# NNT NAD(P) transhydrogenase, mitochondrial, Bos taurus

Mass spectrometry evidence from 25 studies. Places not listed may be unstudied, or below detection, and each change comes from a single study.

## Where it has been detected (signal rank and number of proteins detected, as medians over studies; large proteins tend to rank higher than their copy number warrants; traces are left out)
- kidney | rank 69 of 5200 (1 study)
- peripheral blood lymphocytes | rank 120 of 1900 (1 study)
- testis | rank 200 of 4400 (1 study)
- granulosa cells | rank 200 of 4100 (1 study)
- arcuate nucleus | rank 250 of 4300 (1 study)
- rumen epithelium | rank 250 of 3000 (1 study)
- cerebral cortex | rank 180 of 1200 (1 study)
- anterior pituitary | rank 320 of 3800 (1 study)
- longissimus thoracis muscle | rank 130 of 600 (1 study)
- MDBK cells (Bos taurus with Caprine alphaherpesvirus 1) | rank 370 of 3100 (1 study)
- MDBK cells | rank 380 of 3100 (1 study)
- 4-6 cell embryo | rank 330 of 1600 (1 study)
- embryo | rank 340 of 1700 (1 study)
- myoblasts | rank 630 of 4800 (1 study)
- cumulus cells | rank 420 of 2100 (1 study)
- skeletal muscle | rank 300 of 940 (1 study)
- blastocyst | rank 580 of 2000 (1 study)
- corpus luteum | rank 570 of 1700 (1 study)
- 8-12 cell embryo | rank 560 of 1600 (1 study)
- endometrial epithelial cells | rank 590 of 1700 (1 study)
- milk somatic cells | rank 580 of 1500 (1 study)
- oocytes | rank 360 of 560 (1 study)
- sperm | rank 740 of 1700 (3 studies, 480 to 780)
- soft palate epithelial cells (Bos taurus with Foot-and-mouth disease virus) | rank 1300 of 2400 (1 study)

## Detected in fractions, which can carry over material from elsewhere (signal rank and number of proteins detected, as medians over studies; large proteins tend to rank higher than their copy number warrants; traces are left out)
- heart, mitochondria | rank 29 of 3500 (1 study)
- liver, membranes | rank 69 of 1000 (1 study)

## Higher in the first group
- pregnancy month 1-2 vs estrous cycle day 8-12, in corpus luteum of German Fleckvieh dairy cows: 1.7× (n=8)
- conventional differentiation medium vs undifferentiated myoblasts in myoblast medium, in primary bovine myoblast lines derived from skeletal muscle and expanded in culture: 1.8× (n=2)